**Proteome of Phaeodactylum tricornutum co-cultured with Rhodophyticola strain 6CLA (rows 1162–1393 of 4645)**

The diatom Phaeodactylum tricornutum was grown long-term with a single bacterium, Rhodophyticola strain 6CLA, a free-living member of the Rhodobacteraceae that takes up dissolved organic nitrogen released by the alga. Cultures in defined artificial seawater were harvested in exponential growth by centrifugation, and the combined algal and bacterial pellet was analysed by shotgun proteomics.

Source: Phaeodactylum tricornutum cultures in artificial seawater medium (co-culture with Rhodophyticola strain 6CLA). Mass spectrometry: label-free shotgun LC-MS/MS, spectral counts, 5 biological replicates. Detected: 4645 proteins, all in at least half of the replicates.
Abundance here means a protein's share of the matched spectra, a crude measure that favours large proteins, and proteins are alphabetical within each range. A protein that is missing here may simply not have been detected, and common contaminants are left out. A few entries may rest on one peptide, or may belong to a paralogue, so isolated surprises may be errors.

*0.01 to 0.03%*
2746668422 (Ga0206392_0674 spermidine/putrescine-binding protein [uncultured Rhodobacteriaceae sp. PT6CLA]); 2746668574 (Ga0206392_0826 TRAP-type C4-dicarboxylate transport system substrate-binding protein [uncultured Rhodobacteriaceae sp. PT6CLA]); 2746669647 (Ga0206392_1899 SSU ribosomal protein S1P [uncultured Rhodobacteriaceae sp. PT6CLA]); 2746669806 (Ga0206392_2058 carbohydrate ABC transporter substrate-binding protein (CUT1 family) [uncultured Rhodobacteriaceae sp. PT6CLA]); 2746670058 (Ga0206392_2310 iron(III) transport system substrate-binding protein [uncultured Rhodobacteriaceae sp. PT6CLA]); 2746670360 (Ga0206392_2612 nitrogen regulatory protein P-II family [uncultured Rhodobacteriaceae sp. PT6CLA]); 2746670414 (Ga0206392_2666 DNA-binding protein HU-beta [uncultured Rhodobacteriaceae sp. PT6CLA]); 2746671317 (Ga0206392_3569 5'-nucleotidase [uncultured Rhodobacteriaceae sp. PT6CLA]); 2746671337 (Ga0206392_3589 monosaccharide ABC transporter substrate-binding protein (CUT2 family) [uncultured Rhodobacteriaceae sp. PT6CLA]); ACPZ (Acyl carrier protein {ECO:0000256); ADY18505.1 (cytochrome oxidase subunit II (mitochondrion)); ADY18507.1 (NADH dehydrogenase subunit 9-ribosomal protein S14 fusion protein (mitochondrion)); CAM1 (Calmoduline {ECO:0000313); CSN6 (COP9 SigNalosome subunit 6 {ECO:0000313); FBP (Fructose-1,6-bisphosphatase {ECO:0000313); FBPC1 (Fructose-1,6-bisphosphatase {ECO:0000313); GDCH (Glycine decarboxylase {ECO:0000313); GMD1 (Gdp-mannose 4,6-dehydratase {ECO:0000313); HAD2 (3-hydroxyacyl-coenzyme A dehydrogenase {ECO:0000313); HNPL4 (Predicted protein {ECO:0000313); IDS (Hydroxymethylbutenyl diphosphate reductase {ECO:0000313); ISCU (Iron-sulphur assembly protein isc {ECO:0000313); NAP (Nucleosome assembly protein {ECO:0000313); petB (Cytochrome b6).
PFK_2 (Predicted protein {ECO:0000313); PGP (2-phosphoglycolate phosphatase {ECO:0000313); Phatr3_draftJ1638.p1 (Predicted protein {ECO:0000313); Phatr3_draftJ1704.p1 (Predicted protein {ECO:0000313); Phatr3_draftJ289.p1 (Predicted protein {ECO:0000313); Phatr3_draftJ297.p1 (Predicted protein {ECO:0000313); Phatr3_draftJ358.p1 (Predicted protein {ECO:0000313); Phatr3_draftJ870.p1 (Predicted protein {ECO:0000313); Phatr3_EG01030.p1; Phatr3_EG01136.p1; Phatr3_EG01410.p1; Phatr3_EG01648.p1; Phatr3_EG02134.p1 (Predicted protein {ECO:0000313); Phatr3_EG02146.p1 (Vacuolar protein sorting-associated protein 35 {ECO:0000313); Phatr3_EG02244.p1 (Predicted protein {ECO:0000313); Phatr3_EG02246.p1 (Predicted protein {ECO:0000313); Phatr3_EG02271.p1 (Predicted protein {ECO:0000313); Phatr3_EG02316.p1 (Predicted protein {ECO:0000313); Phatr3_EG02326.p1 (Predicted protein {ECO:0000313); Phatr3_EG02351.p1 (Alpha subunit of glucosidase {ECO:0000313); Phatr3_EG02368.p1 (Predicted protein {ECO:0000313); Phatr3_EG02390.p1 (Predicted protein {ECO:0000313); Phatr3_EG02460.p1; Phatr3_EG02490.p1 (Predicted protein {ECO:0000313).
Phatr3_EG02670.p1 (Predicted protein {ECO:0000313); Phatr3_J10025.p1 (Predicted protein {ECO:0000313); Phatr3_J10029.p1 (Predicted protein {ECO:0000313); Phatr3_J10617.p1 (Predicted protein {ECO:0000313); Phatr3_J10779.p1 (Predicted protein {ECO:0000313); Phatr3_J10781.p1 (Predicted protein {ECO:0000313); Phatr3_J10824.p1 (Predicted protein {ECO:0000313); Phatr3_J11792.p1 (Predicted protein {ECO:0000313); Phatr3_J12031.p1 (Predicted protein {ECO:0000313); Phatr3_J12121.p1 (Predicted protein {ECO:0000313); Phatr3_J12140.p1 (Predicted protein {ECO:0000313); Phatr3_J12155.p1 (Predicted protein {ECO:0000313); Phatr3_J12346.p1; Phatr3_J12354.p1 (Predicted protein {ECO:0000313); Phatr3_J12520.p1 (Predicted protein {ECO:0000313); Phatr3_J13150.p1 (Predicted protein {ECO:0000313); Phatr3_J13331.p1 (Predicted protein {ECO:0000313); Phatr3_J13505.p1 (Predicted protein {ECO:0000313); Phatr3_J14294.p1 (Predicted protein {ECO:0000313); Phatr3_J14374.p1 (Predicted protein {ECO:0000313); Phatr3_J14696.p1 (Predicted protein {ECO:0000313); Phatr3_J1484.p1; Phatr3_J15032.p1 (GrpE protein homolog {ECO:0000256); Phatr3_J15479.p1 (Predicted protein {ECO:0000313).
Phatr3_J15495.p1 (Glucokinase {ECO:0000313); Phatr3_J15740.p1 (Predicted protein {ECO:0000313); Phatr3_J15977.p1 (Predicted protein {ECO:0000313); Phatr3_J16606.p1 (Predicted protein {ECO:0000313); Phatr3_J16649.p1 (Predicted protein {ECO:0000313); Phatr3_J16891.p1 (Predicted protein {ECO:0000313); Phatr3_J17860.p1 (Predicted protein {ECO:0000313); Phatr3_J17895.p1 (Predicted protein {ECO:0000313); Phatr3_J18064.p1 (Predicted protein {ECO:0000313); Phatr3_J18274.p1 (Peptidyl-prolyl cis-trans isomerase {ECO:0000256); Phatr3_J20608.p1 (Predicted protein {ECO:0000313); Phatr3_J20677.p1 (Predicted protein {ECO:0000313); Phatr3_J21420.p1 (Predicted protein {ECO:0000313); Phatr3_J21667.p1 (Predicted protein {ECO:0000313); Phatr3_J21789.p1 (T-complex protein 1 subunit gamma {ECO:0000256); Phatr3_J22819.p1 (Predicted protein {ECO:0000313); Phatr3_J22896.p1 (ATPase ASNA1 homolog {ECO:0000256); Phatr3_J22919.p1 (Predicted protein {ECO:0000313); Phatr3_J25067.p1 (Predicted protein {ECO:0000313); Phatr3_J25360.p1 (Short-chain dehydrogenase/reductase acting with NAD or NADP as acceptor {ECO:0000313); Phatr3_J26299.p1 (Predicted protein {ECO:0000313); Phatr3_J26948.p1 (Predicted protein {ECO:0000313); Phatr3_J26980.p1 (T-complex protein 1 subunit alpha {ECO:0000256); Phatr3_J27696.p1 (Predicted protein {ECO:0000313).
Phatr3_J27851.p1; Phatr3_J2808.p1 (Predicted protein {ECO:0000313); Phatr3_J28202.p1 (Proteasome subunit alpha type {ECO:0000256); Phatr3_J28562.p1 (Predicted protein {ECO:0000313); Phatr3_J28585.p1 (Branched-chain-amino-acid aminotransferase {ECO:0000256); Phatr3_J29423.p1; Phatr3_J29633.p1; Phatr3_J29887.p1 (Predicted protein {ECO:0000313); Phatr3_J3046.p1 (Predicted protein {ECO:0000313); Phatr3_J31409.p1 (Predicted protein {ECO:0000313); Phatr3_J31447.p1 (Predicted protein {ECO:0000313); Phatr3_J31768.p1 (Elongation factor Ts, mitochondrial {ECO:0000256); Phatr3_J32219.p1 (Predicted protein {ECO:0000313); Phatr3_J33342.p1 (Predicted protein {ECO:0000313); Phatr3_J34093.p1 (Predicted protein {ECO:0000313); Phatr3_J34096.p1 (Predicted protein {ECO:0000313); Phatr3_J34564.p1 (Predicted protein {ECO:0000313); Phatr3_J34681.p1 (Predicted protein {ECO:0000313); Phatr3_J34884.p1 (Predicted protein {ECO:0000313); Phatr3_J34920.p1 (Predicted protein {ECO:0000313); Phatr3_J35960.p1 (Predicted protein {ECO:0000313); Phatr3_J36600.p1 (Predicted protein {ECO:0000313); Phatr3_J37468.p1 (Predicted protein {ECO:0000313); Phatr3_J37579.p1 (Predicted protein {ECO:0000313).
Phatr3_J38130.p1 (Predicted protein {ECO:0000313); Phatr3_J38299.p1 (Predicted protein {ECO:0000313); Phatr3_J38433.p1 (Predicted protein {ECO:0000313); Phatr3_J38509.p1 (Arginase {ECO:0000256); Phatr3_J39627.p1 (Predicted protein {ECO:0000313); Phatr3_J40048.p1 (Predicted protein {ECO:0000313); Phatr3_J40956.p1 (Predicted protein {ECO:0000313); Phatr3_J41244.p1 (Predicted protein {ECO:0000313); Phatr3_J41409.p1 (Predicted protein {ECO:0000313); Phatr3_J42245.p1 (Predicted protein {ECO:0000313); Phatr3_J42276.p1 (Predicted protein {ECO:0000313); Phatr3_J42487.p1 (Predicted protein {ECO:0000313); Phatr3_J42505.p1 (Predicted protein {ECO:0000313); Phatr3_J42523.p1 (Predicted protein {ECO:0000313); Phatr3_J42592.p1 (Predicted protein {ECO:0000313); Phatr3_J42619.p1 (Predicted protein {ECO:0000313); Phatr3_J42721.p1 (Predicted protein {ECO:0000313); Phatr3_J42774.p1 (Predicted protein {ECO:0000313); Phatr3_J42776.p1 (Predicted protein {ECO:0000313); Phatr3_J42790.p1 (Predicted protein {ECO:0000313); Phatr3_J42848.p1 (Predicted protein {ECO:0000313); Phatr3_J42891.p1 (Predicted protein {ECO:0000313); Phatr3_J42957.p1 (Predicted protein {ECO:0000313); Phatr3_J42962.p1 (2-phosphoglycerate dehydratase {ECO:0000313).
Phatr3_J42989.p1 (Predicted protein {ECO:0000313); Phatr3_J43016.p1 (Predicted protein {ECO:0000313); Phatr3_J43061.p1 (Predicted protein {ECO:0000313); Phatr3_J43124.p1 (Predicted protein {ECO:0000313); Phatr3_J43225.p1 (Predicted protein {ECO:0000313); Phatr3_J43274.p1 (Predicted protein {ECO:0000313); Phatr3_J43856.p1 (Predicted protein {ECO:0000313); Phatr3_J43922.p1 (Predicted protein {ECO:0000313); Phatr3_J44212.p1 (Predicted protein {ECO:0000313); Phatr3_J44310.p1 (Predicted protein {ECO:0000313); Phatr3_J44341.p1 (Predicted protein {ECO:0000313); Phatr3_J44630.p1 (Predicted protein {ECO:0000313); Phatr3_J44959.p1 (Predicted protein {ECO:0000313); Phatr3_J45016.p1 (Predicted protein {ECO:0000313); Phatr3_J45479.p1 (Predicted protein {ECO:0000313); Phatr3_J45522.p1 (Predicted protein {ECO:0000313); Phatr3_J45763.p1 (Predicted protein {ECO:0000313); Phatr3_J45886.p1 (Predicted protein {ECO:0000313); Phatr3_J45898.p1 (Predicted protein {ECO:0000313); Phatr3_J46084.p1 (Predicted protein {ECO:0000313); Phatr3_J46285.p1 (Predicted protein {ECO:0000313); Phatr3_J46395.p1 (Predicted protein {ECO:0000313); Phatr3_J46402.p1 (Predicted protein {ECO:0000313); Phatr3_J46626.p1 (Predicted protein {ECO:0000313).
Phatr3_J46758.p1 (Predicted protein {ECO:0000313); Phatr3_J46792.p1 (Predicted protein {ECO:0000313); Phatr3_J46834.p1 (Predicted protein {ECO:0000313); Phatr3_J47010.p1 (Predicted protein {ECO:0000313); Phatr3_J47306.p1 (Predicted protein {ECO:0000313); Phatr3_J47565.p1 (Predicted protein {ECO:0000313); Phatr3_J47571.p1 (Predicted protein {ECO:0000313); Phatr3_J47843.p1 (Predicted protein {ECO:0000313); Phatr3_J47918.p1 (Predicted protein {ECO:0000313); Phatr3_J47954.p1 (Predicted protein {ECO:0000313); Phatr3_J48085.p1 (Predicted protein {ECO:0000313); Phatr3_J48233.p1 (Predicted protein {ECO:0000313); Phatr3_J48338.p1 (Predicted protein {ECO:0000313); Phatr3_J48468.p1 (Predicted protein {ECO:0000313); Phatr3_J48699.p1 (Predicted protein {ECO:0000313); Phatr3_J49081.p1 (Predicted protein {ECO:0000313); Phatr3_J49325.p1 (Predicted protein {ECO:0000313); Phatr3_J4936.p1 (Predicted protein {ECO:0000313); Phatr3_J49604.p1 (Predicted protein {ECO:0000313); Phatr3_J49771.p1 (Phosphoinositide phospholipase C {ECO:0000256); Phatr3_J49850.p1 (Predicted protein {ECO:0000313); Phatr3_J49866.p1 (Predicted protein {ECO:0000313); Phatr3_J49943.p1 (Predicted protein {ECO:0000313); Phatr3_J49951.p1 (Predicted protein {ECO:0000313).
Phatr3_J49969.p1 (Predicted protein {ECO:0000313); Phatr3_J50006.p1 (Predicted protein {ECO:0000313); Phatr3_J50034.p1 (CTP synthase {ECO:0000256); Phatr3_J50437.p1 (Predicted protein {ECO:0000313); Phatr3_J50520.p1 (Predicted protein {ECO:0000313); Phatr3_J50796.p1 (Predicted protein {ECO:0000313); Phatr3_J50825.p1; Phatr3_J51120.p1 (Predicted protein {ECO:0000313); Phatr3_J51837.p1 (Predicted protein {ECO:0000313); Phatr3_J52058.p1 (Myosin B {ECO:0000313); Phatr3_J54319.p1 (Predicted protein {ECO:0000313); Phatr3_J54872.p1 (Metacaspase {ECO:0000313); Phatr3_J54952.p1 (Predicted protein {ECO:0000313); Phatr3_J54969.p1 (Aliphatic amidase {ECO:0000313); Phatr3_J55177.p1 (Spermine/spermidine synthase {ECO:0000313); Phatr3_J55197.p1; Phatr3_J5685.p1 (Proteasome subunit alpha type {ECO:0000256); Phatr3_J6834.p1 (Predicted protein {ECO:0000313); Phatr3_J8324.p1 (Predicted protein {ECO:0000313); Phatr3_J8678.p1; Phatr3_J8706.p1; Phatr3_J9011.p1 (Peptidyl-prolyl cis-trans isomerase {ECO:0000256); PK4A (Pyruvate kinase {ECO:0000256); RAB5A (Predicted protein {ECO:0000313).
RPB1 (DNA-directed RNA polymerase {ECO:0000256); rpl22 (Large ribosomal subunit protein uL22c); rpl24 (Large ribosomal subunit protein uL24c); rpl6 (Large ribosomal subunit protein uL6c); RPN11 (Regulatory proteasome non-atpase subunit 11 {ECO:0000313); RPN12 (Regulatory proteasome non-atpase subunit 12 {ECO:0000313); RPN2 (Regulatory proteasome non-atpase subunit 2 {ECO:0000313); RPN7 (Regulatory proteasome non-atpase subunit 7 {ECO:0000313); rps16 (Small ribosomal subunit protein bS16c); rps18 (Small ribosomal subunit protein bS18c); rps19 (Small ribosomal subunit protein uS19c); SYBE (Predicted protein {ECO:0000313); TRX-F (Thioredoxin f {ECO:0000313); TRX-O (Thioredoxin {ECO:0000256); YP_874364.1 (hypothetical protein PhtrCp007 (chloroplast)); YP_874476.1 (50S ribosomal protein L13 (chloroplast)).